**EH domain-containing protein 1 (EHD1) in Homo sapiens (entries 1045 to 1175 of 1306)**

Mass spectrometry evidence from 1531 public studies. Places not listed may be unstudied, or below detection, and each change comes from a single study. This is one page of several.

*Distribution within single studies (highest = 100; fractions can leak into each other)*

- pleura cancer cell lines 100, thyroid cancer cells 70, kidney cancer cell lines 69, breast cancer cell lines 53, down to bone cancer cell lines 18
- PC-3 cells 100, ABC-1 cells 51, RERF-LC-KJ cells 26
- HCC1937 cells 100, HCC1187 cells 91, SK-BR-3 cells 85, HCC1954 cells 76, down to LCC2 cells 43
- T47D cells 100, HCC38 cells 79, BT-20 cells 76, HCC1143 cells 72, down to MCF7 cells 51
- HCC1937 cells 100, MDA-MB-231 cells 86, MDA-MB-468 cells 68, SUM185PE cells 67, down to MDA-MB-453 cells 47
- cortical neurons 100, neural progenitor cells 50, induced pluripotent stem cells 34
- Kupffer cells 100, hepatic stellate cells 67, liver sinusoidal endothelial cells 57, hepatocytes 6
- foreskin fibroblasts 100, embryoid bodies 33, induced pluripotent stem cells 30
- RKO cells 100, HT-29 cells 87, induced pluripotent stem cells 53
- foreskin fibroblasts 100, embryoid bodies 39, embryonic stem cells 38
- foreskin fibroblasts 100, embryoid bodies 66, embryonic stem cells 44
- ECRF24 cells 100, Caki-1 cells 57, A-498 cells 53, ACHN cells 47, down to Caki-2 cells 40
- EBV B lymphoblastoid cells cell surface 100, KOPN-8 cells cell surface 24, BEL-1 cells cell surface 7, TOM-1 cells cell surface 7, down to SEM cells cell surface 1
- SD-1 cells 100, SKM-1 cells 68, HEL92.1.7 cells 66, SET-2 cells 58, down to RS4;11 cells 18
- RPMI-7951 cells 100, G-361 cells 52, SK-MEL-3 cells 45, SK-MEL-1 cells 42, down to SH-4 cells 23
- TALL-104 cells 100, MN-60 cells 95, 380 cells 86, CCRF-SB cells 83, down to SEM cells 23
- SU.86.86 cells 100, KYSE-270 cells 46, COR-L24 cells 36, TT cells 35
- Hs 766T cells 100, AsPC-1 cells 74, PL45 cells 62, MIA PaCa-2 cells 20
- foreskin fibroblasts 100, 2102Ep cells 21
- HUVEC 100, iPSC-derived endothelial cells 42, induced pluripotent stem cells 6
- fractions of trophectoderm stem cells: extracellular vesicles 100, whole 19, nanovesicles 12
- CAL-33 cells 100, SK-N-AS cells 86, Jurkat cells 59, HEK293T cells 43
- adipocytes 100, white adipose tissue 57, stromal vascular fraction 39
- RPE1 cells 100, U2OS cells 68, HCT116 cells 37, HEK293T cells 34
- PH5CH hepatocytes 100, SNU-387 cells 77, HLF cells 51, HLE cells 49, down to PLC/PRF/5 cells 22
- NCI-H1975 cells 100, BLM cells 91, A431 cells 90, K562 cells 66, down to Jurkat cells 37
- U266 cells extracellular vesicles 100, H929 cells extracellular vesicles 68, MM.1S cells extracellular vesicles 18
- SW1990 cells 100, AsPC-1 cells 63, PANC-1 cells 62, Panc 10.05 cells 41, down to MIA PaCa-2 cells 20
- GAMG cells 100, A549 cells 61, U2OS cells 58, Jurkat cells 49, down to LNCaP cells 5
- PH5CH cells 100, PH5CM-LTb1 cells 95, PH5CH-LTm cells 84, SNU-387 cells 77, down to PLC/PRF/5 cells 22
- SH-SY5Y cells 100, NLF cells 63, NBL-S cells 48
- GIN31 cells 100, GIN28 cells 60, GIN8 cells 48, astrocytes 32
- GIN31 cells membranes 100, GIN8 cells membranes 76, GIN28 cells membranes 64, astrocytes membranes 42
- PANC-1 cells 100, PANC-1 and stellate cell co-culture 82, pancreatic stellate cells 4
- KURAMOCHI cells 100, ES-2 cells 96, JHOC-5 cells 94, NIH:OVCAR-3 cells 75, down to A2780 cells 22
- bone marrow reticulocytes 100, reticulocytes 60, red blood cells 23
- gastric tumor tissue immune cells 100, gastric tumor stroma 46, gastric tumor tissue 27
- fractions of neural stem cells: cytosol 100, whole 95, nucleus 33
- MDA-MB-231 cells 100, BT-549 cells 33, MCF10A cells 28
- fractions of HEK293T cells: whole 100, microsomes 81, REEP5-positive ER membrane vesicles 57
- fractions of MDA-MB-231 cells: small extracellular vesicles 100, large extracellular vesicles 43, motile vesicles 29, blebbisomes 25

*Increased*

- human A375 melanoma cells; CR-1-31-B (10 nM, 36 h) vs DMSO: 2× (n=4)
- BRAF-inhibitor-resistant human A375R melanoma cells selected with PLX4032; CR-1-31-B (10 nM, 36 h) vs DMSO: 1.9× (n=4)
- human A549 lung carcinoma cells (lysate); actinomycin D + nutlin-3a vs untreated: 1.9× (n=3)
- human A549 lung adenocarcinoma cells; bleomycin (60 ug/mL, 72 h) vs DMSO control: 1.5× (n=5)
- human A549 lung carcinoma cells; cisplatin vs dimethylformamide vehicle: 1.6× (n=5)
- human A673 Ewing sarcoma cells with doxycycline-inducible EWSR1-FLI1 shRNA; doxycycline-induced EWSR1-FLI1 knockdown vs untreated: 2× (n=3)
- human ASC/TERT1 adipose-derived mesenchymal stem cells carrying an empty vector; osteogenic induction for 14 days vs growth medium (day 0), mock control cells: 1.6× (n=3)
- human ASC/TERT1 adipose-derived mesenchymal stem cells carrying a control shRNA vector; osteogenic induction for 14 days vs growth medium (day 0), control shRNA cells: 1.7× (n=3)
- blood plasma fractions of elderly patients after depletion of abundant proteins; activated platelet-rich plasma vs platelet-poor plasma: 3.9× (n=32)
- human bone marrow reticulocytes vs human circulating reticulocytes isolated from peripheral blood; bone marrow (immature) reticulocytes vs circulating reticulocytes: 1.6× (n=4)
- human Calu-3 cells; SARS-CoV-2 infection (24 h) vs mock: 1.5× (n=3)
- human cerebral organoids derived from stem cells; day 43 vs day 0 of differentiation: 1.5× (n=4)
- human cerebral organoids derived from stem cells; day 70 vs day 0 of differentiation: 2× (n=4)
- human cerebral organoids derived from stem cells; day 120 vs day 0 of differentiation: 2.1× (n=4)
- differentiated epithelial cells of human colon organoids grown in vitro vs stem cells of human colon organoids grown in vitro; differentiated cells vs stem cells: 1.5× (n=3)
- colorectal cancer patient-derived organoid cells expanded in culture; interferon gamma (600 ng/ml, 48 h) vs DMSO vehicle control: 1.7× (n=3)
- cortical neurons differentiated from human induced pluripotent stem cells vs neural progenitor cells differentiated from human induced pluripotent stem cells; neurons vs neural progenitor cells: 1.8× (n=6)
- 10-week cortical organoids differentiated from human induced pluripotent stem cells vs human induced pluripotent stem cells (UCLiOO017-A-1 line); cortical organoids (IDMA medium) vs undifferentiated iPSCs: 4.1× (n=3)
- 10-week cortical organoids differentiated from human induced pluripotent stem cells vs human induced pluripotent stem cells (UCLiOO017-A-1 line); cortical organoids (BrainPhys medium) vs undifferentiated iPSCs: 4.4× (n=3)
- embryoid bodies differentiated from human HS980 embryonic stem cells vs human HS980 embryonic stem cells; embryoid body differentiation vs undifferentiated stem cells: 1.5× (n=3)
- pan-cytokeratin-positive keratinocytes laser-microdissected from FFPE skin biopsies of people; toxic epidermal necrolysis vs healthy skin: 2.2× (n=5)
- FACS-sorted erythroid cells from in vitro differentiation of human CD34+ hematopoietic stem and progenitor cells; orthochromatic stage vs polychromatophilic stage: 1.7× (n=4)
- esophageal biopsies from humans; Barrett's esophagus vs normal esophagus: 3.8× (n=5)
- esophageal epithelial biopsies from adults; eosinophilic esophagitis vs healthy control: 1.8× (n=10)
- culture medium of human HaCaT keratinocytes; V8 protease (24 h) vs vehicle control: 2.8× (n=5)
- human HCCLM3 hepatocellular carcinoma cells; TGFB1 (10 ng/mL, 48 h) vs untreated: 1.7× (n=3)
- human HEK293T cells; OX40L overexpression vs wild type: 1.7× (n=4)
- lysosomes purified from human HEK293T cells; LYSET knockout vs wild type: 1.9× (n=3)
- human induced pluripotent stem cells undergoing hepatogenic differentiation; day 12 of hepatogenic differentiation vs day 0 undifferentiated: 3.7× (n=4)
- human induced pluripotent stem cells undergoing hepatogenic differentiation; day 12 of HC3X differentiation vs day 0 undifferentiated: 3× (n=4)
- human induced pluripotent stem cells undergoing hepatogenic differentiation; day 20 of HC3X differentiation vs day 0 undifferentiated: 3× (n=4)
- 3D spheroids of primary human hepatocytes; serum-free substitute vs fetal bovine serum at seeding, 2 weeks culture: 1.6× (n=4)
- human HL-60 cells; ATRA (10 µM, 72 h) vs no ATRA, wild type: 3.4× (n=2)
- human hTERT RPE-1 retinal pigment epithelial cells; ionizing radiation-induced senescence vs proliferating cells: 1.5× (n=4)
- polysomes isolated from human Huh7 cells; poliovirus (4 h) vs mock: 2.5× (n=3)
- human imBMEP-A immortalized bone marrow erythroid progenitor cells; day 7 vs day 0 of differentiation: 5.2× (n=8)
- induced hepatocytes differentiated from human iPSCs in culture vs human induced pluripotent stem cells; induced hepatocytes vs iPSCs, both control: 2.8× (n=5)
- human hiPSC-derived Ngn2-induced neurons vs human hiPSCs; Ngn2-induced neurons (18 days) vs hiPSCs: 2.7× (n=2)
- human iPSC-derived NGN2-induced glial-free excitatory neurons (igNeurons) differentiated from iPSCs; 9 days of differentiation vs undifferentiated iPSCs: 2.2× (n=3)
- human iPSC-derived NGN2-induced glial-free excitatory neurons (igNeurons) differentiated from iPSCs; day 40 neurons vs undifferentiated iPSCs: 3.6× (n=3)
- human iPSC-derived cells carrying doxycycline-inducible NGN2, cultured feeder-free; day 7 of neuronal induction vs undifferentiated iPSCs: 2.2× (n=3)
- human iPSC-derived cells carrying doxycycline-inducible NGN2, cultured feeder-free; day 14 of neuronal induction vs undifferentiated iPSCs: 2.4× (n=3)
- intestinal biopsies (ileum or colon) from newly diagnosed, treatment-naive patients and healthy controls; Crohn's disease vs healthy control: 1.6× (n=67)
- human iPSC-derived cardiomyocytes; day 60 vs day 5 of maturation, wild type: 3.4× (n=3)
- human iPSC-derived cardiomyocytes; day 60 vs day 5 of maturation, cTnC D65A mutant: 2× (n=3)
- human iPSC-derived endothelial cells vs human induced pluripotent stem cells; iPSC-derived endothelial cells (day 21) vs undifferentiated iPSCs: 7.4× (n=3)
- human induced pluripotent stem cells differentiated into keratinocytes in culture; day 17 of differentiation vs day 0: 4× (n=5)
- macrophages differentiated from human induced pluripotent stem cells; IFNγ plus LPS (48 h) vs untreated: 4.9× (n=3)
- macrophages differentiated from human induced pluripotent stem cells; IFNγ plus LPS vs IL-4 (48 h): 5.4× (n=3)
- human iPSC-derived macrophages (KOLF2 line) differentiated in culture; LPS (24 h) vs unstimulated: 3.4× (n=3)
- human iPSC-derived microglia from healthy control lines; LPS (100 ng/ml, 24 h) vs untreated: 5.8× (n=2, technical repeats)
- human KOLF2.1J iPSCs differentiated into neurons in culture; day 10 of neuronal differentiation vs undifferentiated iPSCs: 2.2× (n=5)
- human KOLF2.1J iPSCs differentiated into neurons in culture; day 14 of neuronal differentiation vs undifferentiated iPSCs: 2.5× (n=5)
- human KOLF2.1J iPSCs differentiated into neurons in culture; day 21 of neuronal differentiation vs undifferentiated iPSCs: 2.7× (n=5)
- human KOLF2.1J iPSCs differentiated into neurons in culture; day 28 of neuronal differentiation vs undifferentiated iPSCs: 2.9× (n=5)
- human Ff-I01 iPSCs differentiated into hepatocyte-like cells in 2D culture; day 11 of differentiation vs day 0 iPSCs: 3.2× (n=3)
- human Ff-I01 iPSCs differentiated into hepatocyte-like cells in 2D culture; day 13 of differentiation vs day 0 iPSCs: 5.3× (n=3)
- human Ff-I01 iPSCs differentiated into hepatocyte-like cells in 2D culture; day 17 of differentiation vs day 0 iPSCs: 2.8× (n=2)
- human Ff-I01 iPSCs differentiated into hepatocyte-like cells in 2D culture; day 21 of differentiation vs day 0 iPSCs: 4.7× (n=3)
- human jejunal enteroids derived from adult stem cells; apical-out suspension culture vs Matrigel culture, both in differentiation medium for 6 days: 2× (n=4)
- human K029A melanoma cells; chronic BRAF-inhibitor resistant vs parental, both DMSO-treated: 2× (n=3)
- human K562 cells with SNORD127 gene inactivated; PMA vs untreated, in SNORD127-inactivated cells: 1.5× (n=3)
- human LUHMES cells differentiated towards neurons in culture; day 15 of differentiation vs day 0, wild type: 2.2× (n=3)
- membrane proteins from human lung adenocarcinoma cell lines; CL1-5 cell line vs CL1-0 cell line: 3.2× (n=3)
- human MDA-MB-231 breast cancer cells; palbociclib (7 days) vs DMSO, in serum-containing medium: 1.4× (n=2)
- human MDA-MB-231 breast cancer cells; palbociclib (7 days) vs DMSO, serum-free medium for the last 24 h: 1.5× (n=3)
- serum-free culture medium of human MDA-MB-231 breast cancer cells; palbociclib (7 days) vs DMSO: 1.4× (n=3)
- human MDA-MB-231 breast cancer cells vs human MCF-10A breast epithelial cells; MDA-MB-231 triple-negative breast cancer cells vs non-tumorigenic MCF-10A cells: 3.6× (n=9)
- human MHH-ES-1 Ewing sarcoma cells with doxycycline-inducible EWSR1-FLI1 shRNA; doxycycline-induced EWSR1-FLI1 knockdown vs untreated: 2.1× (n=3)
- human MO3.13 oligodendroglial cell line; PMA vs untreated: 1.8× (n=3)
- human monocyte-derived dendritic cells differentiated in culture from blood monocytes; LPS (4 h) vs untreated: 1.9× (n=5)
- formalin-fixed paraffin-embedded pancreas tissue from people; pancreatic ductal adenocarcinoma vs normal: 2.8× (n=9)
- pancreatic cells differentiated in vitro from human embryonic stem cell line HUES8; day 59 duct-like organoids vs day 13 pancreatic progenitors: 2× (n=3)
- human RD-ES Ewing sarcoma cells with doxycycline-inducible EWSR1-FLI1 shRNA; doxycycline-induced EWSR1-FLI1 knockdown vs untreated: 1.7× (n=3)
- human induced pluripotent stem cell-derived retinal pigment epithelium monolayers; 12 h after enzymatic dissociation vs undissociated monolayer: 1.7× (n=3)
- human induced pluripotent stem cell-derived retinal pigment epithelium monolayers; 48 h after enzymatic dissociation vs undissociated monolayer: 1.7× (n=3)
- human RPE1 cells arrested in G1 with palbociclib; palbociclib alone (enlarged) vs palbociclib plus Torin1 for 6 days: 1.5× (n=3)
- human SEM B-cell acute lymphoblastic leukemia cells carrying an auxin-inducible degron on CTCF; CTCF degradation by IAA (48 h) vs untreated: 1.4× (n=3)
- in vitro differentiated human SGBS adipocytes; rosiglitazone vs DMSO (8 days): 1.7× (n=3)
- in vitro differentiated human SGBS adipocytes; 10 µM TBBPS vs DMSO (8 days): 2× (n=4)
- in vitro differentiated human SGBS adipocytes; 10 µM TCBPS vs DMSO (8 days): 1.6× (n=4)
- sonicate fluid from arthroplasty components removed at revision surgery from people; periprosthetic joint infection vs non-infectious arthroplasty failure: 5.3× (n=24)
- human SUM159 breast cancer cells; MZ1-resistant vs parental: 2× (n=4)
- human SW1222 colorectal cancer cells; acidic pH 6.4 vs pH 7.4, both in hypoxia: 1.5× (n=3)
- human THP-1 monocytic cells; LPS (100 ng/ml, 24 h) vs untreated: 13× (n=3)
- PMA-differentiated human THP-1 cells expressing dCas9-KRAB (CRISPRi); LPS (100 ng/ml, 8 h) vs unstimulated: 1.5× (n=6)
- culture supernatant of human THP-1 cells; TNF plus cycloheximide (4 h) vs before treatment: quantified only in 4 h (n=4)
- PMA-differentiated human THP-1 macrophages; LPS + IFNγ (48 h) vs PBS control: 2.9× (n=4)
- human naive pluripotent stem cells differentiated in 2D culture toward trophectoderm; 2% DMSO vs N2B27 medium without DMSO: 1.7×
- human U1 promonocytic cells latently infected with HIV-1; prostratin vs untreated: 1.5× (n=3)